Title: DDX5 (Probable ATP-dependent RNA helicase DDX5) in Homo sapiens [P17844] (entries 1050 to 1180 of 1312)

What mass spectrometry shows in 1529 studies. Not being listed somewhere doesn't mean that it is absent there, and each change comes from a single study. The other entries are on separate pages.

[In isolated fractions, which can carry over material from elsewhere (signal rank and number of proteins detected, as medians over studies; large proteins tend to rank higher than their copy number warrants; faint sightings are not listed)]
angular gyrus, sarkosyl-insoluble fraction  #1500 of 7500 (1 study)
nasal epithelial cells, mucus  #1200 of 4000 (1 study)
vascular smooth muscle cells, extracellular vesicles  #1200 of 3900 (1 study)
retinal pigment epithelium, mitochondria-enriched fraction  #1200 of 4100 (1 study)
LS1034 cells, culture medium  #1600 of 5700 (1 study)

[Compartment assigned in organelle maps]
nucleus  U2OS cells, NCI-H1568 cells, NCI-H1975 cells, NCI-H2009 cells, NCI-H727 cells, MRC-5 cells, fibroblasts, liver, HEK293 cells, SGBS adipocytes, SGBS preadipocytes, THP-1 cells, iNeurons, HCT116 cells, CFBE41o- cells

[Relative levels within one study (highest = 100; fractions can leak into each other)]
autonomic ganglia cancer cell lines 100, bone cancer cell lines 82, soft tissue cancer cell lines 82, endometrium cancer cell lines 80, down to kidney cancer cell lines 39
HBMEC/ciB cells crude membranes 100, hCMEC/D3 cells crude membranes 70, HBMEC/ciB cells plasma membrane 67, hCMEC/D3 cells plasma membrane 43
HCC1954 cells 100, LCC2 cells 90, MCF7 cells 82, HCC1187 cells 80, down to HCC70 cells 55
liver sinusoidal endothelial cells 100, Kupffer cells 76, hepatic stellate cells 59, hepatocytes 33
embryoid bodies 100, induced pluripotent stem cells 96, foreskin fibroblasts 45
embryonic stem cells 100, embryoid bodies 72, foreskin fibroblasts 54
embryonic stem cells 100, embryoid bodies 61, foreskin fibroblasts 50
RS4;11 cells cell surface 100, REH cells cell surface 87, EBV B lymphoblastoid cells cell surface 87, BEL-1 cells cell surface 65, down to BV-173 cells cell surface 29
KYSE-270 cells 100, SU.86.86 cells 72, COR-L24 cells 49, TT cells 45
2102Ep cells 100, embryonic stem cells 99, foreskin fibroblasts 46
SK-BR-3 cells membranes 100, PNT2 cells membranes 97, Caco-2 cells membranes 23
induced pluripotent stem cells 100, iPSC-derived endothelial cells 30, HUVEC 28
fractions of trophectoderm stem cells: whole 100, nanovesicles 85
stromal vascular fraction 100, white adipose tissue 38, adipocytes 29
SW1990 cells 100, Panc 10.05 cells 92, MIA PaCa-2 cells 71, AsPC-1 cells 64, down to PANC-1 cells 46
PH5CH-LTm cells 100, PH5CM-LTb1 cells 96, PH5CH cells 81, Huh-6 cells 81, down to SNU-387 cells 48
NIH:OVCAR-3 cells 100, ES-2 cells 88, IGROV1 cells 65, A2780 cells 61, down to KURAMOCHI cells 31
fractions of neural stem cells: nucleus 100, whole 42, cytosol 34
fractions of HEK293T cells: whole 100, microsomes 69, REEP5-positive ER membrane vesicles 37
fractions of MDA-MB-231 cells: small extracellular vesicles 100, blebbisomes 39, large extracellular vesicles 24, motile vesicles 22

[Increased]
CR-1-31-B (10 nM, 36 h) vs DMSO — human A375 melanoma cells — 1.6-fold (n=4)
CR-1-31-B (10 nM, 36 h) vs DMSO — BRAF-inhibitor-resistant human A375R melanoma cells selected with PLX4032 — 1.6-fold (n=4)
EBV infection (2 days) vs uninfected — primary B cells isolated from human peripheral blood and cultured — 2-fold (n=3)
EBV infection (4 days) vs uninfected — primary B cells isolated from human peripheral blood and cultured — 1.6-fold (n=3)
triple-negative breast tumor vs matched adjacent non-tumor tissue — surgically resected breast tissue from patients with triple-negative breast cancer — 2.4-fold (n=9)
TNFa-mix vs untreated — human Caco-2 cells — 1.9-fold (n=6)
anti-CD3/CD28 activation (12 h) vs unstimulated — human CD4+ T cells isolated from peripheral blood — 2.1-fold (n=3)
primary colorectal cancer tumour vs normal colon tissue — formalin-fixed paraffin-embedded tissue from colorectal cancer patients — 1.7-fold (n=16)
colorectal cancer tumor vs adjacent normal tissue — colon tissue from colorectal cancer patients — 1.9-fold (n=45)
colorectal adenocarcinoma vs matched benign colonic mucosa — colorectal adenocarcinoma tissue of colorectal cancer patients vs colonic mucosa of colorectal cancer patients — 2.4-fold (n=15)
active eosinophilic esophagitis vs controls without active disease — esophageal biopsies from people — 1.7-fold (n=15)
MG132 vs DMSO in cysteine-free medium — human HEK293T cells — 1.7-fold (n=4)
HNF4A DNA-binding domain deletion vs wild type, at day 16 — immature hepatocytes (day 16 of differentiation) derived from human embryonic stem cells — 1.6-fold (n=4)
HCMV infection (72 h) vs mock, in wild-type cells — human HFF-1 foreskin fibroblasts — 1.7-fold (n=4)
iPSC 201B7 vs parental dermal fibroblasts — human induced pluripotent stem cells 201B7 vs human dermal fibroblasts HDF1388 in culture — 2.2-fold (n=3)
aneurysm tissue without thrombus vs control aorta — infrarenal abdominal aorta tissue from human adults — 2.4-fold (n=5)
lesional vs non-lesional skin of psoriasis patients — laser-microdissected inner epidermis (excluding stratum corneum) of human skin biopsies — 1.9-fold (n=8)
lesional psoriasis skin vs healthy control skin — laser-microdissected inner epidermis (excluding stratum corneum) of human skin biopsies — 2-fold (n=8)
JC polyomavirus infection (day 14) vs mock infection — small extracellular vesicles from the supernatant of human iPSC-derived astrocytes — 3.4-fold (n=4)
JC polyomavirus infection (day 21) vs mock infection — small extracellular vesicles from the supernatant of human iPSC-derived astrocytes — 7.8-fold (n=4)
JC polyomavirus infection (day 28) vs mock infection — small extracellular vesicles from the supernatant of human iPSC-derived astrocytes — 16-fold (n=4)
day 7 of differentiation vs day 0 iPSCs — human Ff-I01 iPSCs differentiated into hepatocyte-like cells in 2D culture — 1.5-fold (n=3)
hepatocellular carcinoma tumor vs adjacent non-tumor tissue — liver tissue from patients with hepatocellular carcinoma — 3-fold (n=124)
lymphocyte-rich hepatocellular carcinoma vs adjacent normal tissue — formalin-fixed paraffin-embedded liver tissue from patients with hepatocellular carcinoma — 1.5-fold (n=13)
severe alcohol-related hepatitis vs healthy liver — RIPA-soluble protein fraction of human liver tissue — 1.5-fold (n=11)
large cell neuroendocrine carcinoma vs adenocarcinoma — early-stage non-small cell lung cancer tumours — 1.4-fold (n=10)
stimulation (anti-CD3/CD28, IL-12, IL-18, 18 h) vs IL-2 only — IL-2 expanded human MAIT cells isolated from blood and cultured — 1.6-fold (n=4)
MDA-MB-231 triple-negative breast cancer cells vs non-tumorigenic MCF-10A cells — human MDA-MB-231 breast cancer cells vs human MCF-10A breast epithelial cells — 1.6-fold (n=9)
acinar cell carcinoma vs normal — formalin-fixed paraffin-embedded pancreas tissue from people — 2-fold (n=9)
pancreatoblastoma vs normal — formalin-fixed paraffin-embedded pancreas tissue from people — 2.5-fold (n=9)
pancreatic ductal adenocarcinoma vs normal — formalin-fixed paraffin-embedded pancreas tissue from people — 1.8-fold (n=9)
cisplatin-induced drug-resistant cells vs parental — single human PC3 prostate cancer cells — 1.9-fold (n=72)
12 h after enzymatic dissociation vs undissociated monolayer — human induced pluripotent stem cell-derived retinal pigment epithelium monolayers — 1.5-fold (n=3)
48 h after enzymatic dissociation vs undissociated monolayer — human induced pluripotent stem cell-derived retinal pigment epithelium monolayers — 1.3-fold (n=3)
salivary duct carcinoma vs non-tumoral tissue — FFPE salivary gland tissue from patients — 3.4-fold (n=3)
2 days after wounding vs 1 day after wounding — full-thickness skin biopsies from leg wounds of healthy older adults — 1.3-fold (n=14)
7 days after wounding vs 1 day after wounding — full-thickness skin biopsies from leg wounds of healthy older adults — 1.4-fold (n=14)
32 °C vs 37 °C in CPSF6 knockdown cells — human U-2 OS osteosarcoma cells — 1.5-fold (n=4)
TNF plus Smac mimetic plus IDN-6556 (3 h) vs untreated — culture supernatant of human U937 cells — 2.7-fold (n=4)
IDN-6556 added to TNF plus Smac mimetic (3 h) — culture supernatant of human U937 cells — 2.1-fold (n=4)
TNF plus Smac mimetic plus IDN-6556 (7 h) vs untreated — culture supernatant of human U937 cells — 3.7-fold (n=4)
IDN-6556 added to TNF plus Smac mimetic (7 h) — culture supernatant of human U937 cells — 1.9-fold (n=4)

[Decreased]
6 Gy irradiation (48 h) vs untreated, in PBRM1 knockout cells — human 1BR3-hTERT immortalized fibroblasts — 1.5-fold (n=2)
dBET6-resistant vs parental — human A1847 ovarian cancer cells — 1.6-fold (n=4)
vemurafenib (24 h) vs untreated — human A375 melanoma cells — 1.7-fold (n=3)
gefitinib (48 h) vs untreated, both with control siRNA — human A431 epidermoid carcinoma cells — 1.5-fold (n=3)
RTCB knockout vs non-targeting control, both pre-treated with interferon alpha — human A549 lung adenocarcinoma cells pre-treated with interferon alpha — 1.6-fold (n=4)
TNT10 nanotube surface vs untreated titanium scaffold — human bone marrow mesenchymal stem cells (hBMSCs) cultured on porous Ti-6Al-4V scaffolds for 24 h — 2.1-fold (n=3)
prototypic OROV BeAn infection vs mock — brain organoids derived from human induced pluripotent stem cells — 2.4-fold (n=3)
novel reassortant OROV infection vs mock — brain organoids derived from human induced pluripotent stem cells — 2.5-fold (n=3)
TWS119 (7 µmol/L) vs DMSO — chronically stimulated human primary CD8+ T cells expanded in culture — 3.7-fold (n=3)
day 43 vs day 0 of differentiation — human cerebral organoids derived from stem cells — 1.4-fold (n=4)
day 70 vs day 0 of differentiation — human cerebral organoids derived from stem cells — 1.9-fold (n=4)
day 120 vs day 0 of differentiation — human cerebral organoids derived from stem cells — 2.2-fold (n=4)
doxycycline-induced EWSR1-ERG knockdown vs untreated — human CHLA-25 Ewing sarcoma cells with doxycycline-inducible EWSR1-ERG shRNA — 1.7-fold (n=3)
differentiated cells vs stem cells — differentiated epithelial cells of human colon organoids grown in vitro vs stem cells of human colon organoids grown in vitro — 1.7-fold (n=3)
neurons vs neural progenitor cells — cortical neurons differentiated from human induced pluripotent stem cells vs neural progenitor cells differentiated from human induced pluripotent stem cells — 1.6-fold (n=6)
cortical organoids (BrainPhys medium) vs undifferentiated iPSCs — 10-week cortical organoids differentiated from human induced pluripotent stem cells vs human induced pluripotent stem cells (UCLiOO017-A-1 line) — 2.3-fold (n=3)
conversion into adipocyte-like cells vs non-converted fibroblasts — normal human dermal fibroblasts cultured in vitro — 1.6-fold (n=6)
90 days of differentiation vs undifferentiated stem cells — human neocortex-derived neuroepithelial stem cell cultures — 1.7-fold (n=3)
3D bioreactor vs 2D plate culture, exomeres — conditioned medium of human DiFi colorectal cancer cells — quantified only in Exomere 2D (n=3)
3D bioreactor vs 2D plate culture, supermeres — conditioned medium of human DiFi colorectal cancer cells — quantified only in Supermere 2D (n=3)
embryoid body differentiation vs undifferentiated stem cells — embryoid bodies differentiated from human H9 embryonic stem cells vs human H9 embryonic stem cells — 1.4-fold (n=3)
embryoid body differentiation vs undifferentiated stem cells — embryoid bodies differentiated from human HS980 embryonic stem cells vs human HS980 embryonic stem cells — 1.6-fold (n=3)
orthochromatic stage vs polychromatophilic stage — FACS-sorted erythroid cells from in vitro differentiation of human CD34+ hematopoietic stem and progenitor cells — 1.6-fold (n=4)
doxycycline-induced EWSR1-ERG knockdown vs untreated — human EW-3 Ewing sarcoma cells with doxycycline-inducible EWSR1-ERG shRNA — 1.8-fold (n=3)
neoplastic parenchyma vs histologically healthy acinar parenchyma — microdissected parenchymal regions of pancreas from pancreatic ductal adenocarcinoma patients — 1.5-fold (n=9)
gefitinib-resistant HCC827/GR vs parental HCC827 — human HCC827 lung adenocarcinoma cells — 1.9-fold (n=3)
TGFB1 (10 ng/mL, 48 h) vs untreated — human HCCLM3 hepatocellular carcinoma cells — 1.5-fold (n=3)
auxin-induced UPF1 depletion (24 h) vs DMSO — human HCT116 cells with auxin-inducible degron-tagged UPF1 — 1.6-fold (n=4)
MRPS27 knockout vs wild type — human HEK293 cells — 1.9-fold (n=4)
MRPS31 knockout vs wild type — human HEK293 cells — 1.6-fold (n=4)
cysteine-free medium vs complete medium (24 h) — human HEK293T cells — 1.5-fold (n=4)
day 11 vs day 7 of culture — human hematopoietic stem cells cultured ex vivo — 1.9-fold (n=4)
day 12 of hepatogenic differentiation vs day 0 undifferentiated — human induced pluripotent stem cells undergoing hepatogenic differentiation — 4.7-fold (n=4)
day 12 of HC3X differentiation vs day 0 undifferentiated — human induced pluripotent stem cells undergoing hepatogenic differentiation — 8.5-fold (n=4)
day 20 of HC3X differentiation vs day 0 undifferentiated — human induced pluripotent stem cells undergoing hepatogenic differentiation — 7.9-fold (n=4)
PHD2 and GSTP1 double knockout vs control — human HT29 colorectal cancer cells — 1.6-fold (n=3)
ionizing radiation-induced senescence vs proliferating cells — human hTERT RPE-1 retinal pigment epithelial cells — 3.7-fold (n=4)
poliovirus (3 h) vs mock — polysomes isolated from human Huh7 cells — 1.6-fold (n=3)
poliovirus (4 h) vs mock — polysomes isolated from human Huh7 cells — 1.6-fold (n=3)
Zika virus infection vs mock, in empty-vector control cells — human Huh7.5 hepatoma cells transduced with lentivirus — 1.9-fold (n=4)
day 7 vs day 0 of differentiation — human imBMEP-A immortalized bone marrow erythroid progenitor cells — 4.1-fold (n=8)
Inflachromene (5 days) vs untreated — proliferative early-passage human IMR90 lung fibroblasts — 1.9-fold (n=3)
DMAG-17 (3 days) vs untreated — proliferative early-passage human IMR90 lung fibroblasts — 1.6-fold (n=3)
serum starvation (0.01% FBS, 1 day) vs complete medium — proliferative early-passage human IMR90 lung fibroblasts — 1.5-fold (n=3)
induced hepatocytes vs iPSCs, both control — induced hepatocytes differentiated from human iPSCs in culture vs human induced pluripotent stem cells — 3-fold (n=5)
Ngn2-induced neurons (18 days) vs hiPSCs — human hiPSC-derived Ngn2-induced neurons vs human hiPSCs — 1.9-fold (n=2)
differentiation time point 10 vs time point 1 — human iPSC-derived NGN2-induced glutamatergic neurons — 2.6-fold (n=2)
day 1 vs day 0 of neuronal differentiation — H9 human embryonic stem cells differentiating into induced neurons by NGN2 induction — 1.4-fold (n=2)
day 2 vs day 0 of neuronal differentiation — H9 human embryonic stem cells differentiating into induced neurons by NGN2 induction — 1.7-fold (n=2)
day 4 vs day 0 of neuronal differentiation — H9 human embryonic stem cells differentiating into induced neurons by NGN2 induction — 2.1-fold (n=2)
day 6 vs day 0 of neuronal differentiation — H9 human embryonic stem cells differentiating into induced neurons by NGN2 induction — 2-fold (n=2); this study has 3 more such comparisons
9 days of differentiation vs undifferentiated iPSCs — human iPSC-derived NGN2-induced glial-free excitatory neurons (igNeurons) differentiated from iPSCs — 2.5-fold (n=3)
day 40 neurons vs undifferentiated iPSCs — human iPSC-derived NGN2-induced glial-free excitatory neurons (igNeurons) differentiated from iPSCs — 7.7-fold (n=3)
day 7 of neuronal induction vs undifferentiated iPSCs — human iPSC-derived cells carrying doxycycline-inducible NGN2, cultured feeder-free — 1.5-fold (n=3)
day 14 of neuronal induction vs undifferentiated iPSCs — human iPSC-derived cells carrying doxycycline-inducible NGN2, cultured feeder-free — 1.7-fold (n=3)
day 60 vs day 5 of maturation, wild type — human iPSC-derived cardiomyocytes — 2.3-fold (n=3)
day 60 vs day 5 of maturation, cTnC D65A mutant — human iPSC-derived cardiomyocytes — 2.8-fold (n=3)
iPSC-derived endothelial cells (day 21) vs undifferentiated iPSCs — human iPSC-derived endothelial cells vs human induced pluripotent stem cells — 2.8-fold (n=3)
day 17 of differentiation vs day 0 — human induced pluripotent stem cells differentiated into keratinocytes in culture — 2.7-fold (n=5)
day 14 of neuronal differentiation vs undifferentiated iPSCs — human KOLF2.1J iPSCs differentiated into neurons in culture — 1.5-fold (n=5)
day 21 of neuronal differentiation vs undifferentiated iPSCs — human KOLF2.1J iPSCs differentiated into neurons in culture — 1.7-fold (n=5)
day 28 of neuronal differentiation vs undifferentiated iPSCs — human KOLF2.1J iPSCs differentiated into neurons in culture — 1.7-fold (n=5)
day 13 of differentiation vs day 0 iPSCs — human Ff-I01 iPSCs differentiated into hepatocyte-like cells in 2D culture — 1.8-fold (n=3)